## Tdrd1 (Tudor domain-containing protein 1), Mus musculus [Q99MV1]

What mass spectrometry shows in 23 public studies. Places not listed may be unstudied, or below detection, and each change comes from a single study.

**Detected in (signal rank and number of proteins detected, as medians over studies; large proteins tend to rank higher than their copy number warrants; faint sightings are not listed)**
* round spermatids; rank 700 of 6100 (2 studies, 290 to 1100)
* mini-oocytes; rank 700 of 6000 (1 study)
* testis; rank 1000 of 5900 (7 studies, 420 to 4200)
* spermatogonia; rank 1000 of 5900 (2 studies, 990 to 1100)
* germinal vesicle oocytes; rank 900 of 3800 (2 studies, 790 to 1000)
* full-grown oocytes; rank 940 of 3200 (2 studies, 820 to 1100)
* oocytes; rank 1200 of 3700 (3 studies, 630 to 1500)
* spermatocytes; rank 1700 of 7000 (1 study)
* MII oocytes; rank 1700 of 5200 (3 studies, 1400 to 1900)
* cytotoxic T cells; rank 2100 of 6800 (2 studies, 2000 to 2200)
* late 1-cell embryo; rank 2300 of 5200 (2 studies, 2000 to 2500)
* late 2-cell embryo; rank 3200 of 5200 (2 studies, 2800 to 3600)

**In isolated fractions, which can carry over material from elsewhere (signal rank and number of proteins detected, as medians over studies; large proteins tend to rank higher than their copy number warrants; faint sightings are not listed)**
* pachytene/diplotene/diakinesis spermatocytes, chromatin; rank 57 of 2000 (1 study)

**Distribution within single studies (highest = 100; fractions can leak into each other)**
* MII oocytes 100, late 1-cell embryo 71, 4-cell embryo 29, late 2-cell embryo 28, down to 8-cell embryo 8

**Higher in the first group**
* lung of adult C57BL/6J mice; bleomycin (21 days) vs PBS, in wild type: 1.3x (n=3)
* sorted male germ cells from mouse testis; early pachytene vs zygotene spermatocytes: 7.6x (n=3)

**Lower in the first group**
* mouse oocytes and preimplantation embryos; 8-cell embryo vs 4-cell embryo: 3.2x (n=3)
* blastocysts from C57BL/6J female x PWK/PhJ male mice, cultured in vitro from 8-cell embryos vs full-grown oocytes of C57BL/6J female mice; blastocyst vs full-grown oocyte: quantified only in Full-grown oocyte (n=2)
* in vitro activated cytotoxic T lymphocytes from mouse, maintained in IL-2; Usp30 knockout vs wild type, both restimulated with anti-CD3 for 4.5 h: 1.8x (n=4)
* cultured early preimplantation embryos of mice; cycloheximide (12 h) vs untreated (12 h): 1.8x (n=2)
* cultured early preimplantation embryos of mice; untreated culture for 12 h vs 0 h: 2x (n=2)
* sorted male germ cells from mouse testis; round spermatids vs late diplotene spermatocytes: 1.7x (n=3)
* sorted male germ cells from mouse testis; zygotene vs leptotene spermatocytes: 2.3x (n=3)
* testis of 11-month-old male mice; human aromatase overexpression (AROM+) vs wild type: 2x (n=3)